metK S-adenosylmethionine synthase in Francisella tularensis [A0Q862]

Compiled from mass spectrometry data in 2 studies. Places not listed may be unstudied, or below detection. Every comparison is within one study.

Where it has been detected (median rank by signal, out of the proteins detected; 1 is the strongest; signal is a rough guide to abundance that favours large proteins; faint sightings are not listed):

- cultured cells	#340 of 1300 (1 study)

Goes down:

- lpxD1 null mutant vs wild type, both at 18 °C — membrane-enriched fraction of Francisella tularensis subsp. novicida U112 cultures — 2-fold (n=3)
- lpxD1 null mutant vs wild type, both at 21 °C — membrane-enriched fraction of Francisella tularensis subsp. novicida U112 cultures — 1.8-fold (n=3)
- lpxD1 null mutant vs wild type, both at 25 °C — membrane-enriched fraction of Francisella tularensis subsp. novicida U112 cultures — 2.2-fold (n=3)